# Chaperonin CPN60-2, mitochondrial (LOC100820546), Glycine max

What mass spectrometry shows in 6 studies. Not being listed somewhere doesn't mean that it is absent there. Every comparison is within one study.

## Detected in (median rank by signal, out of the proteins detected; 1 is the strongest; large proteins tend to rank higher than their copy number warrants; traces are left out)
• root — rank 42 of 5500 (1 study)
• radicle — rank 1000 of 3100 (1 study)
• leaf — rank 1300 of 4500 (2 studies, 250 to 2300)
• alternative protein food — rank 2000 of 4300 (1 study)
• seed — rank 2300 of 3500 (1 study)